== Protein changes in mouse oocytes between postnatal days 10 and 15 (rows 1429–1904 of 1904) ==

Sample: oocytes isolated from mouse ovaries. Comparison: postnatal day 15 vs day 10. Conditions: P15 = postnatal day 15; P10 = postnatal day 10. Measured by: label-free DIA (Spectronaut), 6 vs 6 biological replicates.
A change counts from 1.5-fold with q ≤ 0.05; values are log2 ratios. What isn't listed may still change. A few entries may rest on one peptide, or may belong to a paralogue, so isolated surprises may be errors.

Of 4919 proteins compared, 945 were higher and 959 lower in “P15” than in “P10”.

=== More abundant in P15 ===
Kpna2 (Importin subunit alpha-1): +0.8; Ppp1cc (Serine/threonine-protein phosphatase PP1-gamma catalytic subunit): +0.8; Rhoa (Transforming protein RhoA): +0.8; Tomm34 (Mitochondrial import receptor subunit TOM34): +0.8; Med4 (Mediator of RNA polymerase II transcription subunit 4): +0.8; Ddx19a (ATP-dependent RNA helicase DDX19A): +0.8; Fars2 (Phenylalanine--tRNA ligase, mitochondrial): +0.8; Ube2e1 (Ubiquitin-conjugating enzyme E2 E1): +0.8; Get3 (ATPase GET3): +0.8; Mgst3 (Glutathione S-transferase 3, mitochondrial): +0.8; Ldha (L-lactate dehydrogenase A chain): +0.8; Myo6 (Unconventional myosin-VI): +0.8; Gatd3 (Glutamine amidotransferase-like class 1 domain-containing protein 3, mitochondrial): +0.8; Pik3r1 (Phosphatidylinositol 3-kinase regulatory subunit alpha): +0.8; Arpc4 (Actin-related protein 2/3 complex subunit 4): +0.8; Actr3 (Actin-related protein 3): +0.8; Sdcbp (Syntenin-1): +0.8; Rln3 (Relaxin-3): +0.8; Pet117 (Protein PET117 homolog, mitochondrial): +0.8; Aldh1l1 (Cytosolic 10-formyltetrahydrofolate dehydrogenase): +0.8.
Cops8 (COP9 signalosome complex subunit 8): +0.8; Myh11 (Myosin-11): +0.8; Atp6v1d (V-type proton ATPase subunit D): +0.8; Vps39 (Vam6/Vps39-like protein): +0.8; Sgta (Small glutamine-rich tetratricopeptide repeat-containing protein alpha): +0.8; Btrc (F-box/WD repeat-containing protein 1A): +0.8; Pisd (Phosphatidylserine decarboxylase proenzyme, mitochondrial): +0.8; Cmpk2 (UMP-CMP kinase 2, mitochondrial): +0.8; Col6a6 (Collagen alpha-6(VI) chain): +0.8; Vti1a (Vesicle transport through interaction with t-SNAREs homolog 1A): +0.7; Cyb5r3 (NADH-cytochrome b5 reductase 3): +0.7; Bub1b (Mitotic checkpoint serine/threonine-protein kinase BUB1 beta): +0.7; P3h1 (Prolyl 3-hydroxylase 1): +0.7; Fam8a1 (Family with sequence similarity 8, member A1): +0.7; Gfus (GDP-L-fucose synthase): +0.7; Nudt7 (Peroxisomal coenzyme A diphosphatase NUDT7): +0.7; Ube2e3 (Ubiquitin-conjugating enzyme E2 E3): +0.7; Ecpas (Proteasome adapter and scaffold protein ECM29): +0.7; Surf4 (Surfeit locus protein 4): +0.7; Atp6v1g1 (V-type proton ATPase subunit G 1): +0.7.
Snx9 (Sorting nexin-9): +0.7; Map1lc3a (Microtubule-associated protein 1 light chain 3 alpha): +0.7; Pdhb (Pyruvate dehydrogenase E1 component subunit beta, mitochondrial): +0.7; Lsm14a (Protein LSM14 homolog A): +0.7; Lman1 (Protein ERGIC-53): +0.7; Acp1 (Low molecular weight phosphotyrosine protein phosphatase): +0.7; Cds2 (Phosphatidate cytidylyltransferase 2): +0.7; Agpat5 (1-acyl-sn-glycerol-3-phosphate acyltransferase epsilon): +0.7; Lamtor3 (Ragulator complex protein LAMTOR3): +0.7; Aaas (Aladin): +0.7; Pdk1 ([Pyruvate dehydrogenase (acetyl-transferring)] kinase isozyme 1, mitochondrial): +0.7; Cops3 (COP9 signalosome complex subunit 3): +0.7; Spc24 (Kinetochore protein Spc24): +0.7; Ppp1ca (Serine/threonine-protein phosphatase PP1-alpha catalytic subunit): +0.7; Spc25 (Kinetochore protein Spc25): +0.7; Pgm2 (Phosphopentomutase): +0.7; Picalm (Phosphatidylinositol-binding clathrin assembly protein): +0.7; Cops2 (COP9 signalosome complex subunit 2): +0.7; Hectd1 (E3 ubiquitin-protein ligase): +0.7; Ubqln1 (Ubiquilin-1): +0.7.
Nlrp4e (NACHT, LRR and PYD domains-containing protein 4E): +0.7; Uqcc2 (Ubiquinol-cytochrome c reductase complex assembly factor 2): +0.7; Dock9 (Dedicator of cytokinesis protein 9): +0.7; Emc8 (ER membrane protein complex subunit 8): +0.7; Pik3cd (Phosphatidylinositol-4,5-bisphosphate 3-kinase): +0.7; Paox (Peroxisomal N(1)-acetyl-spermine/spermidine oxidase): +0.7; Ggact (Gamma-glutamylaminecyclotransferase): +0.7; Ddb1 (DNA damage-binding protein 1): +0.7; Vps4a (Vacuolar protein sorting-associated protein 4A): +0.7; Chchd3 (MICOS complex subunit Mic19): +0.7; Slc44a2 (Choline transporter-like protein 2): +0.7; Gps1 (COP9 signalosome complex subunit 1): +0.7; Coro7 (Coronin-7): +0.7; Cops7a (COP9 signalosome complex subunit 7a): +0.7; Ppp1r12a (Protein phosphatase 1 regulatory subunit 12A): +0.7; Aldoart2 (Fructose-bisphosphate aldolase): +0.7; Vps4b (Vacuolar protein sorting-associated protein 4B): +0.7; Agpat2 (1-acyl-sn-glycerol-3-phosphate acyltransferase beta): +0.7; Slc16a1 (Monocarboxylate transporter 1): +0.7; Atp6v0d1 (V-type proton ATPase subunit d 1): +0.7.
Nlrp5 (NACHT, LRR and PYD domains-containing protein 5): +0.7; Cadm1 (Cell adhesion molecule 1): +0.7; Osbpl8 (Oxysterol-binding protein-related protein 8): +0.7; Elmod2 (ELMO domain-containing protein 2): +0.7; Zdhhc13 (Palmitoyltransferase ZDHHC13): +0.7; Khdc3 (KH domain-containing protein 3): +0.7; Rabggtb (Geranylgeranyl transferase type-2 subunit beta): +0.7; Ubl7 (Ubiquitin-like protein 7): +0.7; Fbxw17 (F-box and WD-40 domain protein 17): +0.7; Tle6 (Transducin-like enhancer protein 6): +0.7; Bub3 (Mitotic checkpoint protein BUB3): +0.7; Gyg (Glycogenin): +0.7; Nedd8 (Ubiquitin-like protein NEDD8): +0.7; Trmt11 (tRNA (guanine(10)-N(2))-methyltransferase TRMT11): +0.7; Iqcf3 (IQ domain-containing protein F3): +0.7; Cops5 (COP9 signalosome complex subunit 5): +0.7; Rab4b (Ras-related protein Rab-4B): +0.7; Ect2 (Protein ECT2): +0.7; Slc4a1ap (Solute carrier family 4 (anion exchanger), member 1, adaptor protein): +0.7; Golgb1 (Golgi autoantigen, golgin subfamily b, macrogolgin 1): +0.7.
Ttk (Dual specificity protein kinase TTK): +0.7; Cnep1r1 (Nuclear envelope phosphatase-regulatory subunit 1): +0.7; Sumo3 (Small ubiquitin-related modifier 3): +0.7; Tubb5 (Tubulin beta-5 chain): +0.7; Nt5c2 (Cytosolic purine 5'-nucleotidase): +0.7; Ski (Ski oncogene): +0.7; Ergic3 (Endoplasmic reticulum-Golgi intermediate compartment protein 3): +0.7; Jpt1 (Jupiter microtubule associated homolog 1): +0.7; Prdx1 (Peroxiredoxin-1): +0.7; Tmed2 (Transmembrane emp24 domain-containing protein 2): +0.7; Aco1 (Cytoplasmic aconitate hydratase): +0.7; Sumo1 (Small ubiquitin-related modifier 1): +0.7; Pdpk1 (3-phosphoinositide-dependent protein kinase 1): +0.7; Mccc1 (Methylcrotonoyl-CoA carboxylase subunit alpha, mitochondrial): +0.7; Ubl5 (Ubiquitin-like protein 5): +0.7; Faah (Fatty-acid amide hydrolase 1): +0.7; Arpc3 (Actin-related protein 2/3 complex subunit 3): +0.7; Brap (BRCA1-associated protein): +0.7; Gstt2 (Glutathione S-transferase theta-2): +0.7; Map2k4 (Dual specificity mitogen-activated protein kinase kinase 4): +0.7.
Prkaa1 (5'-AMP-activated protein kinase catalytic subunit alpha-1): +0.7; Ube2d3 (Ubiquitin-conjugating enzyme E2 D3): +0.7; Tmed9 (Transmembrane emp24 domain-containing protein 9): +0.7; Eps8 (Epidermal growth factor receptor kinase substrate 8): +0.7; Tmtc4 (Protein O-mannosyl-transferase TMTC4): +0.7; Donson (Protein downstream neighbor of Son): +0.7; Pdhx (Pyruvate dehydrogenase protein X component, mitochondrial): +0.7; Eno1 (Alpha-enolase): +0.7; Arpc1b (Actin-related protein 2/3 complex subunit 1B): +0.7; Sec22a (Vesicle-trafficking protein SEC22a): +0.7; Daglb (Diacylglycerol lipase-beta): +0.7; Atl3 (Atlastin-3): +0.7; Dcaf1 (DDB1- and CUL4-associated factor 1): +0.7; Mdp1 (Magnesium-dependent phosphatase 1): +0.7; Gapdh (Glyceraldehyde-3-phosphate dehydrogenase): +0.7; Cpt2 (Carnitine O-palmitoyltransferase 2, mitochondrial): +0.7; Ndrg4 (Protein NDRG4): +0.7; Ppme1 (Protein phosphatase methylesterase 1): +0.7; Arl8b (ADP-ribosylation factor-like protein 8B): +0.7; Gmfb (Glia maturation factor beta): +0.7.
Prkag1 (5'-AMP-activated protein kinase subunit gamma-1): +0.7; Sec22b (Vesicle-trafficking protein SEC22b): +0.7; Pclo (Protein piccolo): +0.7; Tppp3 (Tubulin polymerization-promoting protein family member 3): +0.7; Dnaja3 (DnaJ homolog subfamily A member 3, mitochondrial): +0.7; Tmem243 (Transmembrane protein 243, mitochondrial): +0.6; Zfhx3 (Zinc finger homeobox protein 3): +0.6; Mfn1 (Mitofusin-1): +0.6; Txndc5 (Thioredoxin domain-containing protein 5): +0.6; Gyg1 (Glycogenin-1): +0.6; Tuba4a (Tubulin alpha-4A chain): +0.6; Tln1 (Talin-1): +0.6; Atg12 (Ubiquitin-like protein ATG12): +0.6; Pde1b (Dual specificity calcium/calmodulin-dependent 3',5'-cyclic nucleotide phosphodiesterase 1B): +0.6; Cops4 (COP9 signalosome complex subunit 4): +0.6; Zwilch (Protein zwilch homolog): +0.6; Actr2 (Actin-related protein 2): +0.6; Gapvd1 (GTPase-activating protein and VPS9 domain-containing protein 1): +0.6; Pgrmc2 (Membrane-associated progesterone receptor component 2): +0.6; Tom1l2 (TOM1-like protein 2): +0.6.
Idh3a (Isocitrate dehydrogenase [NAD] subunit alpha, mitochondrial): +0.6; Plekha3 (Pleckstrin homology domain-containing family A member 3): +0.6; Ube2q1 (Ubiquitin-conjugating enzyme E2 Q1): +0.6; Lamtor4 (Ragulator complex protein LAMTOR4): +0.6; Klhl13 (Kelch-like protein 13): +0.6; Pan3 (PAN2-PAN3 deadenylation complex subunit Pan3): +0.6; Mtfr1 (Mitochondrial fission regulator 1): +0.6; Odr4 (Protein odr-4 homolog): +0.6; Wdr1 (WD repeat-containing protein 1): +0.6; Vamp8 (Vesicle-associated membrane protein 8): +0.6; Tubgcp2 (Gamma-tubulin complex component 2): +0.6; Rab14 (Ras-related protein Rab-14): +0.6; Scp2 (Sterol carrier protein 2): +0.6; Ap1b1 (AP-1 complex subunit beta-1): +0.6; Rabggta (Geranylgeranyl transferase type-2 subunit alpha): +0.6; Denr (Density-regulated protein): +0.6; Pdcd5 (Programmed cell death protein 5): +0.6; Nras (GTPase NRas): +0.6; Micu2 (Calcium uptake protein 2, mitochondrial): +0.6; Tulp3 (Tubby-related protein 3): +0.6.
Serinc1 (Serine incorporator 1): +0.6; Alg10b (Dol-P-Glc:Glc(2)Man(9)GlcNAc(2)-PP-Dol alpha-1,2-glucosyltransferase): +0.6; Gga3 (ADP-ribosylation factor-binding protein GGA3): +0.6; Aspscr1 (Tether containing UBX domain for GLUT4): +0.6; Sdf2 (Stromal cell-derived factor 2): +0.6; Sytl4 (Synaptotagmin-like protein 4): +0.6; Pin1 (Peptidyl-prolyl cis-trans isomerase NIMA-interacting 1): +0.6; Cers6 (Ceramide synthase 6): +0.6; Dnm1l (Dynamin-1-like protein): +0.6; Fbxw15 (F-box/WD repeat-containing protein 15): +0.6; Slc7a1 (High affinity cationic amino acid transporter 1): +0.6; Dnajc13 (DnaJ heat shock protein family (Hsp40) member C13): +0.6; Bnip3l (BCL2/adenovirus E1B 19 kDa protein-interacting protein 3-like): +0.6; Rhbdf2 (Inactive rhomboid protein 2): +0.6; Grb2 (Growth factor receptor-bound protein 2): +0.6; Puf60 (Poly(U)-binding-splicing factor PUF60): +0.6; Nfxl1 (Nuclear transcription factor, X-box-binding-like 1): +0.6; Lamtor5 (Ragulator complex protein LAMTOR5): +0.6; Specc1l (Cytospin-A): +0.6; Copg2 (Coatomer subunit gamma-2): +0.6.
Tpp2 (Tripeptidyl-peptidase 2): +0.6; Arpc1a (Actin-related protein 2/3 complex subunit 1A): +0.6; Rock1 (Rho-associated protein kinase 1): +0.6; Plac8 (Placenta-specific gene 8 protein): +0.6; Rmdn3 (Regulator of microtubule dynamics protein 3): +0.6; Dlst (Dihydrolipoyllysine-residue succinyltransferase component of 2-oxoglutarate dehydrogenase complex, mitochondrial): +0.6; Tuba1c (Tubulin alpha-1C chain): +0.6; Itfg1 (T-cell immunomodulatory protein): +0.6; Zfpl1 (Zinc finger protein-like 1): +0.6; Psma5 (Proteasome subunit alpha type-5): +0.6; Notch2 (Neurogenic locus notch homolog protein 2): +0.6; Ubfd1 (Ubiquitin domain-containing protein UBFD1): +0.6; Rap1a (Ras-related protein Rap-1A): +0.6; Cand1 (Cullin-associated NEDD8-dissociated protein 1): +0.6; Ap2b1 (AP-2 complex subunit beta): +0.6; Fam162a (Protein FAM162A): +0.6; Ckap5 (Cytoskeleton-associated protein 5): +0.6; Hsd17b4 (Peroxisomal multifunctional enzyme type 2): +0.6; Usp15 (Ubiquitin carboxyl-terminal hydrolase 15): +0.6; Atg7 (Ubiquitin-like modifier-activating enzyme ATG7): +0.6.
Trappc8 (Trafficking protein particle complex 8): +0.6; Atl1 (Atlastin-1): +0.6; Chmp3 (Charged multivesicular body protein 3): +0.6; Cops6 (COP9 signalosome complex subunit 6): +0.6; Wipi2 (WD repeat domain phosphoinositide-interacting protein 2): +0.6; Lypla2 (Acyl-protein thioesterase 2): +0.6; Mpc1 (Mitochondrial pyruvate carrier 1): +0.6; Enoph1 (Enolase-phosphatase E1): +0.6; Nceh1 (Neutral cholesterol ester hydrolase 1): +0.6; Nudt9 (ADP-ribose pyrophosphatase, mitochondrial): +0.6.

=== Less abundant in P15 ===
Ptprf (Receptor-type tyrosine-protein phosphatase F): -0.9; Cpped1 (Serine/threonine-protein phosphatase CPPED1): -0.9; Sccpdh (Saccharopine dehydrogenase-like oxidoreductase): -0.9; Nono (Non-POU domain-containing octamer-binding protein): -0.9; Cstf1 (Cleavage stimulation factor subunit 1): -0.8; Ikbkg (NF-kappa-B essential modulator): -0.8; Cep131 (Centrosomal protein of 131 kDa): -0.8; Dhx9 (RNA helicase): -0.8; Sap18 (Histone deacetylase complex subunit SAP18): -0.8; Tbc1d22b (TBC1 domain family, member 22B): -0.8; Nop58 (Nucleolar protein 58): -0.8; Armh3 (Armadillo-like helical domain-containing protein 3): -0.8; Macf1 (Microtubule-actin cross-linking factor 1): -0.8; Mrps23 (Small ribosomal subunit protein mS23): -0.8; Rbpms (RNA-binding protein with multiple splicing): -0.8; Mrpl48 (Large ribosomal subunit protein mL48): -0.8; Yrdc (Threonylcarbamoyl-AMP synthase): -0.8; Pex5 (Peroxisomal targeting signal 1 receptor): -0.8.
Mtr (Methionine synthase): -0.8; H2bc1 (Histone H2B type 1-A): -0.8; Cd7 (T-cell antigen CD7): -0.8; Syncrip (Heterogeneous nuclear ribonucleoprotein Q): -0.8; Tsn (Translin): -0.8; Ogfr (Opioid growth factor receptor): -0.8; Erh (Enhancer of rudimentary homolog): -0.8; Smpd4 (Sphingomyelin phosphodiesterase 4): -0.8; Fyco1 (FYVE and coiled-coil domain-containing protein 1): -0.8; Nat9 (Alpha/beta-tubulin-N-acetyltransferase 9): -0.8; Xpnpep1 (Xaa-Pro aminopeptidase 1): -0.8; Usp47 (Ubiquitin carboxyl-terminal hydrolase 47): -0.8; H2ax (Histone H2AX): -0.8; Rfc1 (Replication factor C subunit 1): -0.8; Hook3 (Protein Hook homolog 3): -0.8; Scrn2 (Secernin-2): -0.8; Usp32 (Ubiquitin carboxyl-terminal hydrolase 32): -0.8; Dhx30 (ATP-dependent RNA helicase DHX30): -0.8.
Alg1 (Chitobiosyldiphosphodolichol beta-mannosyltransferase): -0.8; Ilkap (Integrin-linked kinase-associated serine/threonine phosphatase 2C): -0.8; Nlrp4c (NACHT, LRR and PYD domains-containing protein 4C): -0.8; Gclc (Glutamate--cysteine ligase catalytic subunit): -0.8; Gar1 (H/ACA ribonucleoprotein complex subunit 1): -0.8; Nolc1 (Nucleolar and coiled-body phosphoprotein 1): -0.8; Reep4 (Receptor expression-enhancing protein 4): -0.8; Hnrnpa1 (Heterogeneous nuclear ribonucleoprotein A1): -0.8; Btaf1 (B-TFIID TATA-box-binding protein-associated factor 1): -0.8; Osbpl9 (Oxysterol-binding protein-related protein 9): -0.8; Snrpd2 (Small nuclear ribonucleoprotein Sm D2): -0.8; Polr2b (DNA-directed RNA polymerase II subunit RPB2): -0.8; Birc6 (Dual E2 ubiquitin-conjugating enzyme/E3 ubiquitin-protein ligase BIRC6): -0.8; Arglu1 (Arginine and glutamate-rich protein 1): -0.8; Naa20 (N-alpha-acetyltransferase 20): -0.8; Ascc1 (Activating signal cointegrator 1 complex subunit 1): -0.8; Ufl1 (E3 UFM1-protein ligase 1): -0.8; Ogfod3 (2-oxoglutarate and iron-dependent oxygenase domain-containing protein 3): -0.8.
Mrpl4 (Large ribosomal subunit protein uL4m): -0.8; Spr (Sepiapterin reductase): -0.8; Stk24 (Serine/threonine-protein kinase 24): -0.8; Tax1bp1 (Tax1-binding protein 1 homolog): -0.8; Tra2b (Transformer-2 protein homolog beta): -0.8; Strn4 (Striatin-4): -0.8; Ufc1 (Ubiquitin-fold modifier-conjugating enzyme 1): -0.8; R3hdm1 (R3H domain-containing 1): -0.8; Snrpb/Snrpn (Small nuclear ribonucleoprotein-associated protein B): -0.8; Snrpc (U1 small nuclear ribonucleoprotein C): -0.8; Trim28 (Transcription intermediary factor 1-beta): -0.8; Fmnl2 (Formin-like protein 2): -0.8; Nvl (Nuclear valosin-containing protein-like): -0.8; Dbndd1 (Dysbindin domain-containing protein 1): -0.8; Ttc19 (Tetratricopeptide repeat protein 19, mitochondrial): -0.8; Ap3d1 (AP-3 complex subunit delta-1): -0.8; Seh1l (Nucleoporin SEH1): -0.8; Mrps27 (Small ribosomal subunit protein mS27): -0.8.
Gsn (Gelsolin): -0.8; Dzip3 (E3 ubiquitin-protein ligase DZIP3): -0.8; Arfgap2 (ADP-ribosylation factor GTPase-activating protein 2): -0.8; Snx1 (Sorting nexin-1): -0.8; Fyb2 (FYN-binding protein 2): -0.8; Cul3 (Cullin-3): -0.8; Dnajb6 (DnaJ homolog subfamily B member 6): -0.8; Drg1 (Developmentally-regulated GTP-binding protein 1): -0.8; Larp7 (La-related protein 7): -0.8; Atl2 (Atlastin-2): -0.8; Srsf4 (Serine/arginine-rich-splicing factor 4): -0.8; Cstf2 (Cleavage stimulation factor subunit 2): -0.8; Dcps (m7GpppX diphosphatase): -0.8; Flii (Protein flightless-1 homolog): -0.8; Chd4 (Chromodomain-helicase-DNA-binding protein 4): -0.8; Plrg1 (Pleiotropic regulator 1): -0.8; Bdh1 (D-beta-hydroxybutyrate dehydrogenase, mitochondrial): -0.8; Mrps25 (Small ribosomal subunit protein mS25): -0.8.
Nagk (N-acetyl-D-glucosamine kinase): -0.8; Cdc5l (Cell division cycle 5-like protein): -0.8; Nap1l1 (Nucleosome assembly protein 1-like 1): -0.8; Bmp2k (BMP-2-inducible protein kinase): -0.8; Gba2 (Non-lysosomal glucosylceramidase): -0.7; Usp4 (Ubiquitin carboxyl-terminal hydrolase 4): -0.7; Mrpl17 (Large ribosomal subunit protein bL17m): -0.7; Ctdp1 (RNA polymerase II subunit A C-terminal domain phosphatase): -0.7; Rbmx (RNA-binding motif protein, X chromosome): -0.7; Csrp1 (Cysteine and glycine-rich protein 1): -0.7; Lhx8 (LIM/homeobox protein Lhx8): -0.7; Pcnp (PEST proteolytic signal-containing nuclear protein): -0.7; Hnrnpd (Heterogeneous nuclear ribonucleoprotein D0): -0.7; Galk1 (Galactokinase): -0.7; Glyr1 (Putative oxidoreductase GLYR1): -0.7; Macrod1 (ADP-ribose glycohydrolase MACROD1): -0.7; Ccar1 (Cell division cycle and apoptosis regulator protein 1): -0.7; Thrap3 (Thyroid hormone receptor-associated protein 3): -0.7.
Zranb2 (Zinc finger Ran-binding domain-containing protein 2): -0.7; Parp1 (Poly [ADP-ribose] polymerase): -0.7; Hip1r (Huntingtin-interacting protein 1-related protein): -0.7; Srsf2 (Serine/arginine-rich splicing factor 2): -0.7; Slc25a36 (Solute carrier family 25 member 36): -0.7; Gdi1 (Rab GDP dissociation inhibitor alpha): -0.7; Safb (Scaffold attachment factor B1): -0.7; Myh14 (Myosin-14): -0.7; Ncl (Nucleolin): -0.7; Gadd45gip1 (Large ribosomal subunit protein mL64): -0.7; Dhrs7b (Dehydrogenase/reductase SDR family member 7B): -0.7; Nmt1 (Glycylpeptide N-tetradecanoyltransferase 1): -0.7; Fkbp4 (Peptidyl-prolyl cis-trans isomerase FKBP4): -0.7; Ugcg (Ceramide glucosyltransferase): -0.7; Pik3c2a (Phosphatidylinositol 4-phosphate 3-kinase C2 domain-containing subunit alpha): -0.7; Ilvbl (2-hydroxyacyl-CoA lyase 2): -0.7; Dek (Protein DEK): -0.7; Gnas (Guanine nucleotide-binding protein G(s) subunit alpha isoforms short): -0.7.
Il1rap (Interleukin-1 receptor accessory protein): -0.7; Slbp (Histone RNA hairpin-binding protein): -0.7; Xrcc1 (DNA repair protein XRCC1): -0.7; Srrt (Serrate RNA effector molecule homolog): -0.7; Clpx (ATP-dependent clpX-like chaperone, mitochondrial): -0.7; Polr2e (DNA-directed RNA polymerases I, II, and III subunit RPABC1): -0.7; Ybx1 (Y-box-binding protein 1): -0.7; Sec24b (Sec24-related gene family, member B (S. cerevisiae)): -0.7; Acss2 (Acetyl-coenzyme A synthetase, cytoplasmic): -0.7; Cluh (Clustered mitochondria protein homolog): -0.7; Vcl (Vinculin): -0.7; Hnrnph3 (Heterogeneous nuclear ribonucleoprotein H3): -0.7; Crot (Peroxisomal carnitine O-octanoyltransferase): -0.7; Ralbp1 (RalA-binding protein 1): -0.7; Naa25 (N-alpha-acetyltransferase 25, NatB auxiliary subunit): -0.7; Dmxl2 (DmX-like protein 2): -0.7; Chn1 (N-chimaerin): -0.7; Gm49804 (Predicted gene, 49804): -0.7.
Dtnbp1 (Dysbindin): -0.7; Habp4 (Intracellular hyaluronan-binding protein 4): -0.7; Erlin2 (Erlin-2): -0.7; Snrnp200 (U5 small nuclear ribonucleoprotein 200 kDa helicase): -0.7; Hps6 (BLOC-2 complex member HPS6): -0.7; Mbd3 (Methyl-CpG-binding domain protein 3): -0.7; Srp19 (Signal recognition particle 19 kDa protein): -0.7; Osgep (tRNA N6-adenosine threonylcarbamoyltransferase): -0.7; Ppp6r3 (Serine/threonine-protein phosphatase 6 regulatory subunit 3): -0.7; Mrpl45 (Large ribosomal subunit protein mL45): -0.7; Nop56 (Nucleolar protein 56): -0.7; Timm23 (Mitochondrial import inner membrane translocase subunit Tim23): -0.7; Ercc6l (DNA excision repair protein ERCC-6-like): -0.7; Serinc3 (Serine incorporator 3): -0.7; Arfgef1 (Brefeldin A-inhibited guanine nucleotide-exchange protein 1): -0.7; Chaf1a (Chromatin assembly factor 1 subunit A): -0.7; Zc3h14 (Zinc finger CCCH domain-containing protein 14): -0.7; Dnajb1 (DnaJ homolog subfamily B member 1): -0.7.
Lrrc42 (Leucine-rich repeat-containing protein 42): -0.7; Snx27 (Sorting nexin-27): -0.7; Elac2 (Zinc phosphodiesterase ELAC protein 2): -0.7; Lmna (Prelamin-A/C): -0.7; Ybx3 (Y-box-binding protein 3): -0.7; Snrpa1 (U2 small nuclear ribonucleoprotein A'): -0.7; Zfand5 (AN1-type zinc finger protein 5): -0.7; Eef1akmt1 (EEF1A lysine methyltransferase 1): -0.7; Slc25a14 (Brain mitochondrial carrier protein 1): -0.7; Tardbp (TAR DNA-binding protein 43): -0.7; Acy1 (Aminoacylase-1): -0.7; Tgoln1 (Trans-Golgi network integral membrane protein 1): -0.7; Dnajb12 (DnaJ homolog subfamily B member 12): -0.7; Spart (Spartin): -0.7; Rimklb (Beta-citrylglutamate synthase B): -0.7; Msh6 (DNA mismatch repair protein Msh6): -0.7; Snrpd1 (Small nuclear ribonucleoprotein Sm D1): -0.7; Ap3s1 (AP-3 complex subunit sigma-1): -0.7.
Nampt (Nicotinamide phosphoribosyltransferase): -0.7; Lrrfip2 (Leucine-rich repeat flightless-interacting protein 2): -0.7; Glul (Glutamine synthetase): -0.7; Tomm40 (Mitochondrial import receptor subunit TOM40 homolog): -0.7; Zc3h15 (Zinc finger CCCH domain-containing protein 15): -0.7; Spats2 (Spermatogenesis-associated serine-rich protein 2): -0.7; Lin28a (Protein lin-28 homolog A): -0.6; Pacsin2 (Protein kinase C and casein kinase substrate in neurons protein 2): -0.6; Rnf17 (RING finger protein 17): -0.6; Cxadr (Coxsackievirus and adenovirus receptor homolog): -0.6; Pmpca (Mitochondrial-processing peptidase subunit alpha): -0.6; Ubap2 (Ubiquitin-associated protein 2): -0.6; Coa7 (Cytochrome c oxidase assembly factor 7): -0.6; Vars1 (Valine--tRNA ligase): -0.6; Git1 (ARF GTPase-activating protein GIT1): -0.6; Eif2b4 (Translation initiation factor eIF2B subunit delta): -0.6; Ezr (Ezrin): -0.6; Nemf (Ribosome quality control complex subunit NEMF): -0.6.
Nubp2 (Cytosolic Fe-S cluster assembly factor NUBP2): -0.6; Gm18336 (Predicted gene, 18336): -0.6; Mrps2 (Small ribosomal subunit protein uS2m): -0.6; Apba2 (Amyloid-beta A4 precursor protein-binding family A member 2): -0.6; Mcm4 (DNA replication licensing factor MCM4): -0.6; Lmnb2 (Lamin-B2): -0.6; Rps17 (Small ribosomal subunit protein eS17): -0.6; Ube3a (Ubiquitin-protein ligase E3A): -0.6; Uaca (Uveal autoantigen with coiled-coil domains and ankyrin repeats): -0.6; Dazap1 (DAZ-associated protein 1): -0.6; Rbmxl1 (RNA binding motif protein, X-linked-like-1): -0.6; Dnaaf5 (Dynein axonemal assembly factor 5): -0.6; Supt4h1a/Supt4h1b (Transcription elongation factor SPT4-A): -0.6; Lmo7 (LIM domain only 7): -0.6; Adss2 (Adenylosuccinate synthetase isozyme 2): -0.6; Fn3krp (Ketosamine-3-kinase): -0.6; Ptbp2 (Polypyrimidine tract-binding protein 2): -0.6; Hmga1 (High mobility group protein HMG-I/HMG-Y): -0.6.
Mrpl12 (Large ribosomal subunit protein bL12m): -0.6; Adss1 (Adenylosuccinate synthetase isozyme 1): -0.6; Lbr (Delta(14)-sterol reductase LBR): -0.6; Lrrc40 (Leucine-rich repeat-containing protein 40): -0.6; Gamt (Guanidinoacetate N-methyltransferase): -0.6; Prkar2a (cAMP-dependent protein kinase type II-alpha regulatory subunit): -0.6; Dctn4 (Dynactin subunit 4): -0.6; Napg (Gamma-soluble NSF attachment protein): -0.6; Nup54 (Nuclear pore complex protein Nup54): -0.6; Prmt1 (Protein arginine N-methyltransferase 1): -0.6; Smyd4 (Protein-lysine N-methyltransferase SMYD4): -0.6; Gtf2a2 (Transcription initiation factor IIA subunit 2): -0.6; Ubp1 (Upstream-binding protein 1): -0.6; Ttc4 (Tetratricopeptide repeat protein 4): -0.6; Dhrs1 (Dehydrogenase/reductase SDR family member 1): -0.6; Celf2 (CUGBP Elav-like family member 2): -0.6; Trim25 (E3 ubiquitin/ISG15 ligase TRIM25): -0.6; H2ac4/H2ac6/H2ac7/… (Histone H2A type 1-B): -0.6.
Pum2 (Pumilio homolog 2): -0.6; Bcap31 (B-cell receptor-associated protein 31): -0.6; Zfand1 (AN1-type zinc finger protein 1): -0.6; Dicer1 (Endoribonuclease Dicer): -0.6; Gsto1 (Glutathione S-transferase omega-1): -0.6; Pmpcb (Mitochondrial-processing peptidase subunit beta): -0.6; Umps (Uridine 5'-monophosphate synthase): -0.6; Fkbp15 (FK506-binding protein 15): -0.6; Ptpn23 (Tyrosine-protein phosphatase non-receptor type 23): -0.6; Dars1 (Aspartate--tRNA ligase, cytoplasmic): -0.6; Dnaja1 (DnaJ homolog subfamily A member 1): -0.6; Carnmt1 (Carnosine N-methyltransferase): -0.6.